Mus musculus Rcn1, Reticulocalbin-1 (entries 1 to 188 of 377)

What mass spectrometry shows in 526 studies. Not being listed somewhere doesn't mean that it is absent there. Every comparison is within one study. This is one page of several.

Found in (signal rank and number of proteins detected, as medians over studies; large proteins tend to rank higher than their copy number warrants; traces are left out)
  prostate: rank 130 of 3100 (2 studies, 100 to 150)
  skin fibroblasts: rank 180 of 5400 (1 study)
  seminal vesicle: rank 82 of 560 (1 study)
  liver sinusoidal endothelial cells: rank 310 of 6500 (1 study)
  calvarial osteoblasts: rank 290 of 4800 (1 study)
  cardiac outflow tract: rank 340 of 6200 (1 study)
  orthotopic ovarian tumor: rank 140 of 930 (1 study)
  pericytes: rank 340 of 5000 (1 study)
  tenocytes: rank 420 of 6200 (1 study)
  pancreatic epithelial cells: rank 410 of 5400 (1 study)
  lymph node fibroblastic reticular cells: rank 300 of 2800 (1 study)
  lens: rank 320 of 3100 (2 studies, 210 to 430)
  lung fibroblasts: rank 490 of 7100 (1 study)
  mast cells: rank 520 of 6600 (1 study)
  neuroblastoma tumor: rank 580 of 8200 (2 studies, 530 to 640)
  3T3-L1 adipocytes: rank 360 of 3000 (1 study)
  sperm: rank 460 of 4200 (3 studies, 180 to 470)
  cortical astrocytes: rank 440 of 3900 (2 studies, 380 to 500)
  E0771 cells: rank 550 of 6000 (1 study)
  middle cerebral artery: rank 240 of 1100 (1 study)
  Paneth cells (Mus musculus with Salmonella enterica): rank 500 of 4600 (1 study)
  embryo head: rank 670 of 7400 (1 study)
  submandibular gland: rank 490 of 3900 (1 study)
  GT1-7 cells: rank 490 of 3700 (1 study)
  posterior presomitic mesoderm: rank 710 of 7400 (1 study)
  spinal cord neural stem cells: rank 620 of 5400 (1 study)
  Paneth cells: rank 600 of 4600 (1 study)
  sciatic nerve: rank 720 of 6400 (5 studies, 370 to 1200)
  bone marrow stromal cells: rank 260 of 800 (1 study)
  muscle stem cells: rank 690 of 5900 (2 studies, 590 to 800)
  somites: rank 820 of 7500 (1 study)
  anterior presomitic mesoderm: rank 820 of 7500 (1 study)
  liver endothelial cells: rank 640 of 4100 (1 study)
  ovary: rank 840 of 6900 (2 studies, 800 to 880)
  diaphragm: rank 800 of 6100 (1 study)
  fibroblasts: rank 820 of 6400 (2 studies, 330 to 1300)
  primary myoblasts: rank 730 of 5000 (2 studies, 440 to 1000)
  C2C12 cells: rank 800 of 6100 (2 studies, 540 to 1100)
  cortico-hippocampal neurons: rank 650 of 3800 (1 study)
  NCU10K cells: rank 630 of 3600 (1 study)
  neural progenitor cells: rank 520 of 2400 (3 studies, 170 to 1100)
  sublingual gland: rank 720 of 3900 (1 study)
  C2C12 myoblasts: rank 510 of 1700 (1 study)
  back skin: rank 750 of 3600 (1 study)
  NIH-3T3 cells: rank 840 of 4600 (8 studies, middle half 610 to 970)
  forepaw: rank 770 of 3500 (1 study)
  kidney glomerulus: rank 1200 of 8800 (1 study)
  pluripotent stem cells: rank 1100 of 7000 (1 study)
  C2C12 myotubes: rank 840 of 3700 (4 studies, 520 to 1300)
  neural stem cells: rank 830 of 3600 (4 studies, 680 to 1300)
  neocortex: rank 1000 of 5100 (1 study)
  amniotic fluid: rank 320 of 530 (1 study)
  fetal liver HSPCs: rank 870 of 3800 (1 study)
  embryonic fibroblasts: rank 1000 of 5000 (25 studies, middle half 620 to 1300)
  paw skin: rank 1200 of 6900 (2 studies, 1100 to 1300)
  granulosa cells: rank 840 of 3200 (1 study)
  MEF cells: rank 1100 of 5100 (1 study)
  aorta: rank 950 of 4000 (4 studies, 810 to 1600)
  B16-F10 cells: rank 1300 of 7400 (1 study)
  Pfa1 embryonic fibroblasts: rank 790 of 2800 (1 study)
  epididymal white adipose tissue: rank 1200 of 5500 (4 studies, 220 to 1600)
  circle of Willis: rank 1000 of 4000 (1 study)
  saliva: rank 830 of 2700 (1 study)
  Renca cells: rank 500 of 920 (1 study)
  cortical projection neurons: rank 630 of 1400 (1 study)
  spinal cord stem cell cultures: rank 1200 of 4900 (1 study)
  Pfa1 cells: rank 1100 of 4100 (1 study)
  Hoxb8 progenitor cells: rank 1200 of 4800 (1 study)
  head: rank 1300 of 5800 (1 study)
  embryonic cerebral cortex: rank 1300 of 6200 (2 studies, 1300 to 1400)
  blood basophils: rank 1000 of 3700 (1 study)
  podocytes: rank 1300 of 5500 (2 studies, 430 to 2100)
  skin: rank 880 of 2600 (4 studies, 440 to 1300)
  Neuro-2a cells: rank 1400 of 6900 (3 studies, 880 to 2200)
  tendon: rank 950 of 3000 (2 studies, 920 to 970)
  retinal progenitor cells: rank 1200 of 4700 (1 study)
  dorsal root ganglion: rank 1600 of 7900 (3 studies, 1100 to 1700)
  pulmonary artery smooth muscle cells: rank 850 of 2200 (1 study)
  embryonic stem cells: rank 1300 of 5000 (24 studies, middle half 920 to 2200)
  kidney medullary cells: rank 1200 of 4200 (1 study)
  intestine: rank 1600 of 7800 (2 studies, 690 to 2500)
  cochlea: rank 650 of 1300 (1 study)
  retina: rank 1200 of 4400 (13 studies, middle half 1100 to 1600)
  back skin dermis: rank 810 of 1900 (1 study)
  neural retina: rank 1500 of 6200 (2 studies, 1100 to 1800)
  tail tendon: rank 950 of 2300 (1 study)
  renal proximal tubule cells: rank 900 of 2000 (1 study)
  forebrain excitatory neurons: rank 1400 of 4700 (1 study)
  mesangial cells: rank 1200 of 3500 (1 study)
  forebrain: rank 1800 of 7600 (1 study)
  trachea: rank 740 of 1300 (1 study)
  MPC3 cells: rank 1100 of 2500 (1 study)
  lung: rank 1600 of 5700 (19 studies, middle half 1200 to 2000)
  cortical neurons: rank 1600 of 5200 (8 studies, middle half 1400 to 2100)
  Ba/F3 cells: rank 1500 of 4900 (3 studies, 1300 to 1700)
  small intestine epithelium: rank 1500 of 4900 (1 study)
  abscess interface (Mus musculus with Staphylococcus aureus): rank 1000 of 2200 (1 study)
  lens fiber cells: rank 1100 of 2300 (1 study)
  inhibitory forebrain neurons: rank 1400 of 3800 (1 study)
  lacrimal gland: rank 860 of 1500 (1 study)
  reprogrammed hepatocytes: rank 1400 of 3800 (1 study)
  mixed forebrain culture: rank 1300 of 3300 (1 study)
  striatum: rank 1700 of 5400 (8 studies, middle half 1600 to 1900)
  pancreatic islets: rank 1700 of 5900 (5 studies, 1100 to 2200)
  LM3 cells: rank 1700 of 5800 (1 study)
  gonadal adipose tissue: rank 1800 of 6400 (1 study)
  spermatogonia: rank 1800 of 5900 (2 studies, 1700 to 1900)
  TtT/GF cells: rank 1000 of 2000 (1 study)
  cultured microglia: rank 2000 of 7000 (1 study)
  subcutaneous white adipose tissue: rank 1900 of 6100 (3 studies, 1600 to 1900)
  ear dermis: rank 1100 of 2000 (1 study)
  hypothalamus: rank 1900 of 6200 (6 studies, 1100 to 2400)
  thoracic aorta: rank 2200 of 7900 (1 study)
  hippocampal neurons: rank 2100 of 7300 (2 studies, 1300 to 2800)
  cardiac endothelial cells: rank 1100 of 2100 (1 study)
  kidney abscess (Mus musculus with Staphylococcus aureus): rank 1100 of 2100 (1 study)
  cultured hippocampal neurons: rank 1700 of 4400 (1 study)
  cortical neurons (Mus musculus with West Nile virus): rank 1800 of 4800 (1 study)
  gonadal white adipocytes: rank 2200 of 7600 (1 study)
  muscle satellite cells: rank 1300 of 2700 (1 study)
  astrocytes: rank 2100 of 6800 (2 studies, 2000 to 2200)
  left atrium: rank 1900 of 5500 (1 study)
  aortic arch: rank 1100 of 1900 (2 studies, 940 to 1300)
  glomeruli: rank 2600 of 9700 (1 study)
  Th17 cells: rank 2000 of 6000 (1 study)
  natural killer cells: rank 1800 of 4600 (2 studies, 1600 to 2000)
  muscle-tendon junction: rank 1500 of 3400 (1 study)
  lung tumor: rank 1900 of 5000 (2 studies, 1400 to 2400)
  skeletal muscle: rank 1600 of 3700 (6 studies, 610 to 2300)
  alveolar type 2 cells: rank 1600 of 3700 (1 study)
  cortical GFP-negative cells: rank 1700 of 3900 (2 studies, 1500 to 1800)
  thymus: rank 2400 of 7900 (2 studies, 1700 to 3100)
  spleen: rank 2400 of 7500 (9 studies, middle half 1700 to 2900)
  embryo: rank 2100 of 5700 (1 study)
  blastocyst: rank 1500 of 2800 (2 studies, 350 to 2600)
  cortical cultures: rank 1400 of 2700 (2 studies, 670 to 2200)
  colon: rank 2500 of 8200 (4 studies, 1300 to 2600)
  blood plasma: rank 1400 of 2400 (1 study)
  bone marrow: rank 2100 of 5800 (2 studies, 1500 to 2700)
  cerebral microvessels: rank 1300 of 2300 (1 study)
  ML-1 cells: rank 2400 of 7000 (1 study)
  liver-recruited macrophages: rank 1900 of 4600 (1 study)
  glomerular endothelial cells: rank 1800 of 4000 (1 study)
  large intestine: rank 2400 of 7300 (1 study)
  cerebrospinal fluid: rank 1500 of 2800 (1 study)
  thalamus: rank 2700 of 8800 (1 study)
  right atrium: rank 2100 of 5500 (1 study)
  soleus muscle: rank 1700 of 3600 (2 studies, 1300 to 2200)
  midbrain: rank 2100 of 5100 (1 study)
  stomach: rank 2600 of 7700 (3 studies, 1100 to 3100)
  blood progenitor cells: rank 2700 of 8300 (1 study)
  dentate gyrus granule cell layer: rank 1800 of 3700 (1 study)
  hepatocytes: rank 2100 of 5300 (2 studies, 1200 to 3100)
  BV-2 cells: rank 2700 of 8100 (1 study)
  lung neutrophils: rank 1900 of 3800 (1 study)
  pancreas: rank 2500 of 7000 (3 studies, 1600 to 3600)
  NSC-34 cells: rank 2400 of 6300 (1 study)
  LLC cells: rank 2300 of 5500 (1 study)
  aortic root: rank 1500 of 2400 (1 study)
  Hoxb8-FL cells: rank 1600 of 2600 (1 study)
  cerebral cortex: rank 2600 of 6700 (8 studies, middle half 2200 to 3200)
  bone marrow inflammatory monocytes: rank 2600 of 6700 (1 study)
  glomerulus: rank 2300 of 5100 (4 studies, 1500 to 3500)
  femur: rank 2000 of 3700 (2 studies, 370 to 3500)
  B16 cells: rank 2400 of 5600 (1 study)
  naive CD8+ T cells: rank 2200 of 4700 (2 studies, 1800 to 2600)
  superior mesenteric artery: rank 1600 of 2400 (1 study)
  CGR8 cells: rank 2500 of 6000 (1 study)
  testis: rank 2400 of 5500 (8 studies, middle half 1900 to 2800)
  brain: rank 2500 of 5800 (31 studies, middle half 1900 to 3000)
  bEnd.3 cells: rank 2400 of 5300 (2 studies, 1600 to 3200)
  brain endothelial cells: rank 2200 of 4300 (5 studies, 2000 to 2600)
  heart: rank 2300 of 4700 (14 studies, middle half 1700 to 2600)
  kidney: rank 2700 of 6300 (12 studies, middle half 2000 to 3500)
  Hoxb8-derived neutrophils: rank 2100 of 3900 (1 study)
  N9 microglia: rank 2700 of 6300 (1 study)
  CD8+ T cells: rank 2800 of 6700 (12 studies, middle half 1900 to 3000)
  peritoneal macrophages: rank 2900 of 6800 (1 study)
  cortical cultures (Mus musculus with Human alphaherpesvirus 1): rank 2200 of 4100 (1 study)
  J774A.1 cells: rank 2700 of 5900 (1 study)
  muscle: rank 2100 of 3500 (1 study)
  calvaria: rank 2400 of 4600 (1 study)
  nucleus accumbens: rank 2100 of 3500 (2 studies, 940 to 3200)
  T cells: rank 2900 of 6800 (2 studies, 2000 to 3800)
  liver: rank 2700 of 5800 (44 studies, middle half 2300 to 3300)
  gastruloids: rank 2500 of 5000 (1 study)
  hematopoietic progenitor cells: rank 2900 of 6600 (1 study)
  MIN6 cells: rank 3400 of 8300 (1 study)